PDGFRB – Platelet-derived growth factor receptor beta in Bos taurus

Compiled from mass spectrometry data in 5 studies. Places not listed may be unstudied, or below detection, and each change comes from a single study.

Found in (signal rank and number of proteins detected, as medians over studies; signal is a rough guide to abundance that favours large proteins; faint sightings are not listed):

* testis | rank 420 of 4400 (1 study)
* myoblasts | rank 1500 of 4800 (1 study)
* arcuate nucleus | rank 2000 of 4300 (1 study)
* kidney | rank 2600 of 5200 (1 study)

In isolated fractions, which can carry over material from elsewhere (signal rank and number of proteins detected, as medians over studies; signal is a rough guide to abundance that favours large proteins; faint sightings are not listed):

* heart, mitochondria | rank 300 of 3500 (1 study)

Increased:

* conventional differentiation medium vs undifferentiated myoblasts in myoblast medium [primary bovine myoblast lines derived from skeletal muscle and expanded in culture]: 2.5-fold (n=2)